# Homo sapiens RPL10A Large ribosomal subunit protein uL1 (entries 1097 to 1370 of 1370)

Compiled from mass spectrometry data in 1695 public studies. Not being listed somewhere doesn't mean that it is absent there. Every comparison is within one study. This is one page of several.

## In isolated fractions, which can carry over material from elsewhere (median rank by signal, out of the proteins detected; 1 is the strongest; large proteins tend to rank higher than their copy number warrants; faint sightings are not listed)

  THP-1 macrophages, culture medium [#210 of 1100 (2 studies, 190 to 240)]
  HEK293 cells, mitochondria [#370 of 3400 (5 studies, 210 to 630)]
  cancer-associated fibroblasts, culture medium [#410 of 4100 (1 study)]
  U2OS cells, chromatin [#390 of 3600 (2 studies, 140 to 630)]
  coronary artery endothelial cells, nucleus [#220 of 1200 (1 study)]
  cerebral cortex, sarkosyl-insoluble fraction [#280 of 1800 (1 study)]
  HAP1 cells, nucleus [#320 of 2400 (1 study)]
  fetal cortex cerebroids, soluble ECM fraction [#340 of 2800 (1 study)]
  HAP1 cells, mitochondria [#340 of 2700 (1 study)]
  activated naive B cells, cytoplasm [#150 of 560 (1 study)]
  Caco-2 cells, extracellular vesicles [#270 of 1700 (1 study)]
  HCT116 cells, nucleus [#360 of 3100 (4 studies, 130 to 720)]
  RS4;11 cells, cell surface [#340 of 2600 (1 study)]
  tumoroids, culture medium [#180 of 760 (1 study)]
  C91/PL cells, virions (Homo sapiens with Human T-lymphotropic virus 1) [#300 of 2100 (1 study)]
  H2228 cells, culture medium [#240 of 1300 (1 study)]
  pancreatic stellate cells, culture medium [#310 of 2100 (1 study)]
  liver, low-speed pellet [#400 of 3600 (1 study)]
  3D bone model, culture medium [#320 of 2300 (1 study)]
  HPDE6-C7 cells, cell-derived extracellular matrix [#160 of 570 (1 study)]
  MM.1S cells, cell surface [#370 of 2900 (1 study)]
  HEK293T cells, culture medium [#270 of 1600 (1 study)]
  vascular smooth muscle cells, extracellular vesicles [#430 of 3900 (1 study)]
  SUP-B15 cells, cell surface [#340 of 2300 (1 study)]
  Ewing sarcoma xenograft tumors, plasma membrane (Homo sapiens with Mus musculus) [#310 of 1800 (1 study)]
  HIPEC cells, extracellular vesicles [#340 of 2200 (1 study)]
  TOM-1 cells, cell surface [#340 of 2300 (1 study)]
  T24 cells, extracellular matrix [#210 of 880 (1 study)]
  RPMI 8226 cells, cell surface [#390 of 2900 (2 studies, 310 to 460)]
  T128 cells, cell surface [#380 of 2800 (1 study)]
  colorectal cancer organoids, culture medium [#440 of 3700 (1 study)]
  MCF-12F cells, mitochondria [#330 of 2100 (1 study)]
  SUIT-2 cells, culture medium [#320 of 1900 (1 study)]
  MRC-5 cells, extracellular vesicles [#210 of 830 (1 study)]
  fetal cortex cerebroids, cellular CHAPS-soluble fraction [#390 of 2700 (1 study)]
  MDA-MB-231 cells, extracellular vesicles [#330 of 1900 (3 studies, 220 to 370)]
  naive pluripotent stem cells, chromatin [#560 of 5600 (1 study)]
  HCT116 cells, nucleoli [#230 of 970 (1 study)]
  angular gyrus, Sarkosyl-soluble fraction [#480 of 4000 (1 study)]
  HCT116 cells, culture medium [#370 of 2400 (2 studies, 78 to 660)]
  1411H cells, culture medium [#240 of 990 (1 study)]
  trophectoderm stem cells, extracellular vesicles [#370 of 2300 (1 study)]
  REH cells, nucleus [#300 of 1400 (1 study)]
  HS-5 cells, culture medium [#350 of 1900 (1 study)]
  spinal cord, synaptoneurosomes [#600 of 5500 (1 study)]
  retinal pigment epithelium, mitochondria-enriched fraction [#520 of 4100 (1 study)]
  circulating angiogenic cells, culture medium [#270 of 1100 (1 study)]
  bone marrow mesenchymal stromal cells, culture medium [#360 of 1900 (1 study)]
  breast fibroblasts, extracellular vesicles [#280 of 1100 (1 study)]
  Caco-2 cells, membranes [#430 of 2600 (1 study)]
  PC-3 cells, membranes [#560 of 4600 (1 study)]
  JEG-3 cells, extracellular vesicles [#340 of 1600 (1 study)]
  ARPE-19 cells, late endosomes [#410 of 2400 (1 study)]
  K562 cells, NP-40-soluble fraction [#620 of 5400 (1 study)]
  RPE1 cells, DNA-protein cross-links [#400 of 2200 (1 study)]
  lung adenocarcinoma cell lines, membranes [#400 of 2200 (1 study)]
  glioblastoma cells, culture medium [#420 of 2300 (2 studies, 400 to 430)]
  retina, RIPA buffer extract [#590 of 4600 (1 study)]
  adipocytes, culture medium [#350 of 1600 (1 study)]
  AsPC-1 cells, culture medium [#320 of 1300 (1 study)]
  retina, lysis buffer extract [#590 of 4400 (1 study)]
  U2OS cells, SDS-insoluble fraction [#280 of 1000 (1 study)]
  gastric mucus, mucus [#280 of 970 (1 study)]
  K562 cells, mitochondria [#500 of 3100 (1 study)]
  OE21 cells, culture medium [#310 of 1200 (1 study)]
  MCF7 cells, membrane and organelle fraction [#390 of 1800 (1 study)]
  JEG-3 cells, extracellular vesicles (Homo sapiens with Zika virus) [#370 of 1600 (1 study)]
  HD-MB03 cells, nucleus [#440 of 2200 (1 study)]
  LAPC-4 cells, extracellular vesicles [#710 of 5600 (1 study)]
  HEK293T cells, mitochondria [#490 of 2700 (2 studies, 470 to 510)]
  PANC-1 cells, extracellular vesicles [#480 of 2500 (1 study)]
  virions (Human betaherpesvirus 5 with Homo sapiens) [#450 of 2300 (2 studies, 400 to 510)]
  HL-60 cells, SMA-resistant membranes [#350 of 1400 (1 study)]
  HBEC34-KT cells, culture medium [#350 of 1400 (1 study)]
  brain microvascular endothelial cells, culture medium [#390 of 1700 (1 study)]
  SW480 cells, extracellular vesicles [#390 of 1600 (2 studies, 310 to 480)]
  Jurkat cells, nucleus [#430 of 1900 (1 study)]
  lung, soluble fraction [#480 of 2300 (1 study)]
  frontal cortex, aggregate-depleted supernatant [#410 of 1500 (1 study)]
  bronchial epithelial cells, mucus [#660 of 4000 (1 study)]
  Huh7 cells, nucleus [#690 of 4200 (1 study)]
  MCF10A cells, extracellular vesicles [#490 of 2100 (1 study)]
  fibroblasts, cytosol [#840 of 6100 (1 study)]
  stomach, ultrafiltrate below 10 kDa [#450 of 1700 (1 study)]
  MOLM-13 cells, mitochondria [#500 of 2100 (1 study)]
  NCI-H358 cells in decellularized lung scaffold, extracellular matrix extract (Homo sapiens with Rattus norvegicus) [#590 of 3000 (1 study)]
  nasal epithelial cells, mucus [#710 of 4000 (1 study)]
  brain microvessels, microvessels [#460 of 1600 (1 study)]
  skin, cellular extract [#440 of 1500 (1 study)]
  Huh7 cells, cytoplasm [#880 of 5700 (1 study)]
  RKO cells, culture medium [#540 of 2200 (1 study)]
  PANC-1 cells, culture medium [#560 of 2200 (2 studies, 360 to 760)]
  MIA PaCa-2 cells, culture medium [#610 of 2600 (2 studies, 460 to 750)]
  SH-SY5Y cells, cell surface [#580 of 2300 (1 study)]
  iPSC-derived cortical neurons, insoluble fraction [#690 of 3200 (1 study)]
  fibroblasts, cytosol (Homo sapiens with Murine respirovirus) [#950 of 5900 (1 study)]
  BxPC-3 cells, culture medium [#630 of 2600 (1 study)]
  HEK293T cells, lysosomes [#660 of 2700 (1 study)]
  appendix, lysosome-enriched fraction [#580 of 2100 (1 study)]
  adipocytes, mitochondria [#570 of 2000 (1 study)]
  U2OS cells, mitochondria [#590 of 2100 (1 study)]
  fibroblasts, mitochondria [#630 of 2300 (1 study)]
  blood plasma, depleted of abundant proteins [#610 of 2200 (1 study)]
  umbilical vein endothelial cells, mitochondria (Homo sapiens with Acinetobacter baumannii) [#680 of 2600 (1 study)]
  SHEP21N cells, membranes [#780 of 3200 (1 study)]
  SH-SY5Y cells, mitochondria [#770 of 3000 (1 study)]
  ascites, extracellular vesicles [#800 of 2900 (1 study)]
  iPSC-derived motor neurons, synaptosomes [#870 of 3300 (1 study)]
  hippocampus, RIPA buffer extract [#990 of 4200 (1 study)]
  angular gyrus, sarkosyl-insoluble fraction [#1400 of 7500 (1 study)]
  pancreatic cancer cell lines, cell surface [#1100 of 3600 (1 study)]
  brain white matter, myelin [#1300 of 4600 (1 study)]

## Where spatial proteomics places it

  ribosome [Flp-In 293 cells, U2OS cells, SGBS adipocytes, THP-1 cells, iNeurons, CFBE41o- cells]

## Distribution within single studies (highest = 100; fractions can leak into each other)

  induced pluripotent stem cells 100, neural progenitor cells 54, cortical neurons 37
  hepatocytes 100, hepatic stellate cells 87, liver sinusoidal endothelial cells 76, Kupffer cells 40
  SD-1 cells 100, HEL92.1.7 cells 82, OCI-AML5 cells 82, EOL-1 cells 76, down to PL-21 cells 47
  SU.86.86 cells 100, KYSE-270 cells 80, COR-L24 cells 37, TT cells 24
  SW1990 cells 100, Panc 10.05 cells 66, PANC-1 cells 35, HPAC cells 35, down to AsPC-1 cells 21
  pancreatic stellate cells 100, PANC-1 and stellate cell co-culture 19, PANC-1 cells 10
  pancreatic stellate cells 100, PANC-1 cells 27, PANC-1 and stellate cell co-culture 23
  bone marrow reticulocytes 100, reticulocytes 11
  fractions of HEK293T cells: microsomes 100, whole 18, REEP5-positive ER membrane vesicles 18
  fractions of HEK293T cells: microsomes 100, SEC61b-positive ER membrane vesicles 23, whole 14
  fractions of MDA-MB-231 cells: large extracellular vesicles 100, small extracellular vesicles 84, blebbisomes 76, motile vesicles 46

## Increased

  PeS-9 (4 µM, 48 h) vs DMSO vehicle, in human 22Rv1 prostate cancer cells: 2× (n=3)
  CR-1-31-B (10 nM, 36 h) vs DMSO, in human A375 melanoma cells: 1.5× (n=4)
  EBV infection (2 days) vs uninfected, in primary B cells isolated from human peripheral blood and cultured: 1.4× (n=3)
  EBV infection (4 days) vs uninfected, in primary B cells isolated from human peripheral blood and cultured: 1.7× (n=3)
  EBV infection (7 days) vs uninfected, in primary B cells isolated from human peripheral blood and cultured: 1.6× (n=3)
  EBV infection (14 days) vs uninfected, in primary B cells isolated from human peripheral blood and cultured: 1.5× (n=3)
  EBV infection (28 days) vs uninfected, in primary B cells isolated from human peripheral blood and cultured: 1.4× (n=3)
  7 days storage vs immediate processing, citrate tube, in large extracellular vesicles isolated from blood plasma of healthy adults: 7.5× (n=3)
  COVID-19 patients vs healthy controls, in high-abundance-protein-depleted serum from adult humans: 1.5× (n=7)
  bone marrow (immature) reticulocytes vs circulating reticulocytes, in human bone marrow reticulocytes vs human circulating reticulocytes isolated from peripheral blood: 8.8× (n=4)
  triple-negative breast tumor vs matched adjacent non-tumor tissue, in surgically resected breast tissue from patients with triple-negative breast cancer: 1.7× (n=9)
  colon tumour vs non-tumour mucosa, in extracellular vesicles isolated from the interstitium of human colon tissue: 2.3× (n=10)
  MG132 vs DMSO in cysteine-free medium, in human HEK293T cells: 1.7× (n=4)
  MERS-CoV infection (24 h) vs mock, in human Huh7 hepatoma cells: 1.6× (n=3)
  aneurysm tissue without thrombus vs control aorta, in infrarenal abdominal aorta tissue from human adults: 1.5× (n=5)
  JC polyomavirus infection (day 14) vs mock infection, in small extracellular vesicles from the supernatant of human iPSC-derived astrocytes: 1.9× (n=4)
  JC polyomavirus infection (day 21) vs mock infection, in small extracellular vesicles from the supernatant of human iPSC-derived astrocytes: 2.3× (n=4)
  JC polyomavirus infection (day 28) vs mock infection, in small extracellular vesicles from the supernatant of human iPSC-derived astrocytes: 2.2× (n=4)
  TNFα and IL-1β stimulation (14 days) vs unstimulated, in small extracellular vesicles from the supernatant of human iPSC-derived astrocytes: 1.7× (n=5)
  day 21 of differentiation vs day 0 iPSCs, in human Ff-I01 iPSCs differentiated into hepatocyte-like cells in 2D culture: 1.5× (n=3)
  heat shock (1 h recovery) vs mock shock, in NP-40-soluble proteins of human K562 cells: 1.3× (n=3)
  diabetic kidney disease vs non-diseased kidney, in formalin-fixed paraffin-embedded kidney explant tissue from humans: 1.7× (n=5)
  lung adenocarcinoma vs matched adjacent normal lung, in surgically resected lung tissue from lung adenocarcinoma patients: 1.5× (n=22)
  formalin-fixed paraffin-embedded vs fresh frozen preservation, in WHO grade I meningioma tumour tissue from patients: 1.9× (n=8)
  cisplatin-induced drug-resistant cells vs parental, in single human PC3 prostate cancer cells: 2.5× (n=72)
  12 h after enzymatic dissociation vs undissociated monolayer, in human induced pluripotent stem cell-derived retinal pigment epithelium monolayers: 1.3× (n=3)
  48 h after enzymatic dissociation vs undissociated monolayer, in human induced pluripotent stem cell-derived retinal pigment epithelium monolayers: 1.5× (n=3)
  Semliki Forest virus infection vs mock, in human THP-1 cells: 1.7× (n=4)
  TNF plus cycloheximide (24 h) vs before treatment, in culture supernatant of human THP-1 cells: 1.9× (n=4)
  type B3 thymoma vs type A thymoma, in human thymus tissue: 2.1× (n=5)
  lytic reactivation vs latent, both UV-crosslinked, in XRNAX interphase extracts from KSHV-infected human TREx-BCBL1-RTA cells: 2.1× (n=2)
  GRASP55 knockout vs wild type, in secreted proteins in culture medium of human WI-26 fibroblasts: 1.9× (n=4)

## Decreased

  actinomycin D + nutlin-3a vs untreated, in human A549 lung carcinoma cells (lysate): 1.7× (n=3)
  term vs second trimester gestation, in extracellular vesicles isolated from human amniotic fluid: 1.9× (n=6)
  ARDS vs healthy control, in sorted CD14++CD16- classical blood monocytes of adults: 1.7× (n=4)
  prototypic OROV BeAn infection vs mock, in brain organoids derived from human induced pluripotent stem cells: 2.9× (n=3)
  novel reassortant OROV infection vs mock, in brain organoids derived from human induced pluripotent stem cells: 2.2× (n=3)
  BT-549 triple-negative breast cancer cells vs non-tumorigenic MCF-10A cells, in human BT-549 breast cancer cells vs human MCF-10A breast epithelial cells: 1.6× (n=9)
  TWS119 (7 µmol/L) vs DMSO, in chronically stimulated human primary CD8+ T cells expanded in culture: 5.8× (n=3)
  day 43 vs day 0 of differentiation, in human cerebral organoids derived from stem cells: 1.3× (n=4)
  day 70 vs day 0 of differentiation, in human cerebral organoids derived from stem cells: 1.5× (n=4)
  day 120 vs day 0 of differentiation, in human cerebral organoids derived from stem cells: 1.6× (n=4)
  cortical organoids (IDMA medium) vs undifferentiated iPSCs, in 10-week cortical organoids differentiated from human induced pluripotent stem cells vs human induced pluripotent stem cells (UCLiOO017-A-1 line): 2.3× (n=3)
  cortical organoids (BrainPhys medium) vs undifferentiated iPSCs, in 10-week cortical organoids differentiated from human induced pluripotent stem cells vs human induced pluripotent stem cells (UCLiOO017-A-1 line): 3.2× (n=3)
  FBL knockdown vs scrambled control, 96 h, in cultured human cells: 1.4× (n=3)
  14 days of differentiation (PBS) vs undifferentiated, in human neural stem cells differentiated in culture for 14 days vs human neural stem cells in culture: 2.6× (n=3)
  30 days of differentiation vs undifferentiated stem cells, in human neocortex-derived neuroepithelial stem cell cultures: 1.6× (n=3)
  60 days of differentiation vs undifferentiated stem cells, in human neocortex-derived neuroepithelial stem cell cultures: 1.7× (n=3)
  90 days of differentiation vs undifferentiated stem cells, in human neocortex-derived neuroepithelial stem cell cultures: 2× (n=3)
  120 days of differentiation vs undifferentiated stem cells, in human neocortex-derived neuroepithelial stem cell cultures: 1.6× (n=2)
  embryoid body differentiation vs undifferentiated stem cells, in embryoid bodies differentiated from human HS980 embryonic stem cells vs human HS980 embryonic stem cells: 1.3× (n=3)
  neoplastic parenchyma vs histologically healthy acinar parenchyma, in microdissected parenchymal regions of pancreas from pancreatic ductal adenocarcinoma patients: 2.5× (n=9)
  UVA irradiation (24 h) vs unirradiated, in human HaCaT keratinocyte cell line: 1.5× (n=5)
  conditioned medium from UVA-irradiated NHEK vs from non-irradiated NHEK, in human HaCaT keratinocyte cell line: 1.6× (n=7)
  heat shock vs control, in crude chromatin fraction of human HEK293 cells: 1.7× (n=3)
  LYSET knockout vs wild type, in lysosomes purified from human HEK293T cells: 1.9× (n=3)
  day 12 of hepatogenic differentiation vs day 0 undifferentiated, in human induced pluripotent stem cells undergoing hepatogenic differentiation: 2.4× (n=4)
  day 12 of HC3X differentiation vs day 0 undifferentiated, in human induced pluripotent stem cells undergoing hepatogenic differentiation: 2.5× (n=4)
  day 20 of HC3X differentiation vs day 0 undifferentiated, in human induced pluripotent stem cells undergoing hepatogenic differentiation: 2.7× (n=4)
  50 µM mitragynine (24 h) vs DMSO vehicle, in human HT-29 colorectal adenocarcinoma cells: 1.6× (n=5)
  ionizing radiation-induced senescence vs proliferating cells, in human hTERT RPE-1 retinal pigment epithelial cells: 1.6× (n=4)
  day 7 vs day 0 of differentiation, in human imBMEP-A immortalized bone marrow erythroid progenitor cells: 2.8× (n=8)
  Ngn2-induced neurons (18 days) vs hiPSCs, in human hiPSC-derived Ngn2-induced neurons vs human hiPSCs: 4.8× (n=2)
  differentiation time point 10 vs time point 1, in human iPSC-derived NGN2-induced glutamatergic neurons: 2.7× (n=2)
  day 2 vs day 0 of neuronal differentiation, in H9 human embryonic stem cells differentiating into induced neurons by NGN2 induction: 1.4× (n=2)
  day 4 vs day 0 of neuronal differentiation, in H9 human embryonic stem cells differentiating into induced neurons by NGN2 induction: 1.6× (n=2)
  day 6 vs day 0 of neuronal differentiation, in H9 human embryonic stem cells differentiating into induced neurons by NGN2 induction: 1.9× (n=2)
  day 8 vs day 0 of neuronal differentiation, in H9 human embryonic stem cells differentiating into induced neurons by NGN2 induction: 1.6× (n=2); this study has 2 more such comparisons
  9 days of differentiation vs undifferentiated iPSCs, in human iPSC-derived NGN2-induced glial-free excitatory neurons (igNeurons) differentiated from iPSCs: 4.2× (n=3)
  day 15 vs day 9 of differentiation, in human iPSC-derived NGN2-induced glial-free excitatory neurons (igNeurons) differentiated from iPSCs: 1.6× (n=3)
  day 40 neurons vs undifferentiated iPSCs, in human iPSC-derived NGN2-induced glial-free excitatory neurons (igNeurons) differentiated from iPSCs: 6.6× (n=3)
  day 7 of neuronal induction vs undifferentiated iPSCs, in human iPSC-derived cells carrying doxycycline-inducible NGN2, cultured feeder-free: 1.9× (n=3)
  day 14 of neuronal induction vs undifferentiated iPSCs, in human iPSC-derived cells carrying doxycycline-inducible NGN2, cultured feeder-free: 2.6× (n=3)
  day 60 vs day 5 of maturation, wild type, in human iPSC-derived cardiomyocytes: 2× (n=3)
  day 60 vs day 5 of maturation, cTnC D65A mutant, in human iPSC-derived cardiomyocytes: 4.1× (n=3)
  day 17 of differentiation vs day 0, in human induced pluripotent stem cells differentiated into keratinocytes in culture: 1.6× (n=5)
  day 3 of neuronal differentiation vs undifferentiated iPSCs, in human KOLF2.1J iPSCs differentiated into neurons in culture: 1.7× (n=5)
  day 7 of neuronal differentiation vs undifferentiated iPSCs, in human KOLF2.1J iPSCs differentiated into neurons in culture: 1.7× (n=5)
  day 10 of neuronal differentiation vs undifferentiated iPSCs, in human KOLF2.1J iPSCs differentiated into neurons in culture: 2.2× (n=5)
  day 14 of neuronal differentiation vs undifferentiated iPSCs, in human KOLF2.1J iPSCs differentiated into neurons in culture: 3.3× (n=5); this study has 2 more such comparisons
  day 5 vs day 0 of doxycycline-induced NGN3 differentiation, in human NGN3-inducible iPSC-derived neurons (NGN3m line) differentiated in culture: 2.2× (n=3)
  day 5 vs day 3 of doxycycline-induced NGN3 differentiation, in human NGN3-inducible iPSC-derived neurons (NGN3m line) differentiated in culture: 1.6× (n=3)
  day 7 of differentiation vs day 0 iPSCs, in human Ff-I01 iPSCs differentiated into hepatocyte-like cells in 2D culture: 1.5× (n=3)
  apical-out suspension culture vs Matrigel culture, both in differentiation medium for 6 days, in human jejunal enteroids derived from adult stem cells: 2× (n=4)
  PMA vs untreated, in SNORD91A-inactivated cells, in human K562 cells with SNORD91A gene inactivated: 1.5× (n=4)
  TGF-β1 (96 h) vs untreated, in culture medium of human kidney PDGFRβ+ mesenchymal cells: 1.3× (n=3)
  differentiation day 3 (72 h) vs proliferating myoblasts (day -1), in immortalized human KM155C25 skeletal muscle satellite cells: 1.4× (n=3)
  differentiation day 4 (96 h) vs proliferating myoblasts (day -1), in immortalized human KM155C25 skeletal muscle satellite cells: 1.5× (n=3)
  day 15 of differentiation vs day 0, wild type, in human LUHMES cells differentiated towards neurons in culture: 2.8× (n=3)
  fulvestrant (15 days) vs untreated, in human MCF7 breast cancer cells: 4.5× (n=3)
  palbociclib (7 days) vs DMSO, in serum-containing medium, in human MDA-MB-231 breast cancer cells: 1.7× (n=2)
  palbociclib (7 days) vs DMSO, serum-free medium for the last 24 h, in human MDA-MB-231 breast cancer cells: 1.3× (n=3)
  MDA-MB-231 triple-negative breast cancer cells vs non-tumorigenic MCF-10A cells, in human MDA-MB-231 breast cancer cells vs human MCF-10A breast epithelial cells: 1.6× (n=9)
  neural progenitor cells vs pluripotent stem cells, in neural progenitor cells differentiated from human induced pluripotent stem cells vs human induced pluripotent stem cells: 1.8× (n=6)
  day 21 neural stem cells vs day 0 iPSCs, in 3D neural stem cell spheroids derived from human SBAD2 iPSCs by neural induction vs human SBAD2 induced pluripotent stem cells: 2.9× (n=5)
  CREB knockdown vs control, in human neuroblastoma cells: 2.3× (n=3)
  acinar cell carcinoma vs normal, in formalin-fixed paraffin-embedded pancreas tissue from people: 2.1× (n=9)
  pancreatoblastoma vs normal, in formalin-fixed paraffin-embedded pancreas tissue from people: 1.9× (n=9)
  pancreatic ductal adenocarcinoma vs normal, in formalin-fixed paraffin-embedded pancreas tissue from people: 3.2× (n=9)
  5 uM brequinar (24 h) vs DMSO, in human PaTu-8902 pancreatic cancer cells: 1.3× (n=3)
  500 nM brequinar (7 days) vs DMSO, in human PaTu-8902 pancreatic cancer cells: 1.8× (n=3)
  5 uM brequinar (7 days) vs DMSO, in human PaTu-8902 pancreatic cancer cells: 2.4× (n=3)
  5 uM brequinar (24 h) vs DMSO, in human PaTu-8988T pancreatic cancer cells: 1.5× (n=3)
  day 8 vs day 0 of neuronal induction, 2D culture, in human ReNcell neural stem cells differentiated into neurons: 1.4× (n=2)
  day 18 vs day 0 of neuronal induction, 2D culture, in human ReNcell neural stem cells differentiated into neurons: 1.4× (n=2)
  day 8 vs day 0 of neuronal induction, 3D culture, in human ReNcell neural stem cells differentiated into neurons: 1.3× (n=2)
  day 18 vs day 0 of neuronal induction, 3D culture, in human ReNcell neural stem cells differentiated into neurons: 1.4× (n=2)
  retinoic acid (7 days) vs vehicle, in human SH-SY5Y neuroblastoma cells: 1.6× (n=3)
  differentiated vs undifferentiated, wild type, in human SH-SY5Y neuroblastoma cells: 1.6× (n=3)
  periprosthetic joint infection vs non-infectious arthroplasty failure, in sonicate fluid from arthroplasty components removed at revision surgery from people: 1.7× (n=24)
  oxaliplatin vs untreated, both with scramble siRNA, in human SW620 colorectal cancer cells: 4× (n=3)
  oxaliplatin vs untreated, both with OGT knockdown, in human SW620 colorectal cancer cells: 4.5× (n=3)
  DON vs untreated, in human U1 promonocytic cells latently infected with HIV-1: 1.3× (n=3)
  DON plus prostratin vs untreated, in human U1 promonocytic cells latently infected with HIV-1: 1.4× (n=3)
  DON vs untreated, in human U937 promonocytic cells: 1.4× (n=3)
  DON plus prostratin vs untreated, in human U937 promonocytic cells: 1.4× (n=3)
  aging vs control, in human WI-38 fibroblast cells: 1.4×

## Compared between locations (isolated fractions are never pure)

  late vs early endosomes, infected without amphotericin B, in Homo sapiens A549 cells: 1.9× lower (n=3)
  EV-rich SEC fraction vs bulk protein SEC fraction, in Homo sapiens ascites: 10× higher (n=12)
  density fraction 7 (mitochondria-enriched EVs) vs fraction 4 (endo-lysosomal-enriched EVs), in extracellular vesicles isolated by density gradient from postmortem brain tissue of individuals with Alzheimer's disease: 2.2× higher (n=8)
  P1 subpopulation vs unfractionated bulk sEVs, in Homo sapiens cardiac progenitor cells extracellular vesicles: 1.7× lower (n=4)
  P3 subpopulation vs unfractionated bulk sEVs, in Homo sapiens cardiac progenitor cells extracellular vesicles: 3× higher (n=4)
  P3 vs P2 subpopulation, in small extracellular vesicles from human cardiac progenitor cell cultures, SEC-separated: 4× higher (n=4)
  nucleus vs cytosol, resting cells, in Homo sapiens CD4+ T cells: 2× lower (n=3)
  membrane/organelle fraction vs cytosol, resting cells, in Homo sapiens CD4+ T cells: 2× lower (n=3)
  nucleus vs cytoplasm in mock-infected cells, in Homo sapiens cultured cells: 4.3× higher (n=4)
  fibroblasts vs iPSCs, in Homo sapiens: 1.3× lower (n=3)
  nuclear fraction vs cytoplasmic fraction, in Homo sapiens HEK293F cells: 1.6× lower (n=4)
  microsomes vs cell lysate, in human HEK293T cells expressing cleavable epitope-tagged REEP5: 5.3× higher (n=3)
  microsomes vs cell lysate, in human HEK293T cells expressing cleavable epitope-tagged SEC61b: 6.8× higher (n=3)
  neurites vs somata, wild-type ZNF804A, in Homo sapiens iPSC-derived cortical neurons: 1.8× lower (n=5)
  100,000 g pellet vs 10,000 g pellet, in extracellular vesicles from conditioned medium of human Jurkat cells: 3.3× lower (n=3)
  low-density vs normal-density neutrophils, both from G-CSF-treated donors, in Homo sapiens: 2.6× higher (n=6)
  MoVes vs small EVs, in extracellular vesicles from human MDA-MB-231 breast cancer cells: 1.7× lower (n=3)
  extracellular vesicle fraction vs soluble factor fraction, in serum-free conditioned medium of human MRC5 lung fibroblasts: 2.5× lower (n=5)
  nucleus vs whole cell input, in human neural stem cells: 1.6× lower (n=4)
  nucleus vs cytosol, in human neural stem cells: 1.6× lower (n=4)
  islets vs exocrine tissue, non-pregnant, in Homo sapiens: 2.6× lower (n=6)
  PC3 vs 22RV1 cells, both vehicle controls in full medium, in Homo sapiens: 1.6× higher (n=2)
  large EVs vs small EVs, both from non-demented controls, in Homo sapiens prefrontal cortex: 75× lower (n=3, technical repeats)
  skull vs pelvis, in Homo sapiens: 1.9× lower (n=15)
  skull vs vertebra, in Homo sapiens: 1.6× lower (n=15)
  small extracellular vesicles vs cell lysate, in human SW480 colorectal cancer cells: 2.1× lower (n=3)
  large extracellular vesicles vs cell lysate, in human SW480 colorectal cancer cells: 1.9× lower (n=3)
  small membrane-bound remnants vs cell lysate, in human SW480 colorectal cancer cells: 2.4× higher (n=3)
  small extracellular vesicles vs cell lysate, in human SW620 colorectal cancer cells: 6.9× lower (n=3)
  large extracellular vesicles vs cell lysate, in human SW620 colorectal cancer cells: 3.9× lower (n=3)

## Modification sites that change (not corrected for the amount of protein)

  K106 ubiquitylation (GlyGly on lysine) (P62906): atrial fibrillation vs sinus rhythm, in left atrial appendage tissue of patients undergoing cardiac valve surgery: 1.9× higher (n=3)
  K130 ubiquitination (GlyGly-Lys) (P62906): SARS-CoV-2 infection (24 h) vs mock, in human A549-ACE2 cells: 2.2× higher (n=4)
  K130 ubiquitination (diGly remnant on lysine) (P62906): CCNF knockout vs wild type, in human SH-SY5Y cells: 1.5× lower (n=4)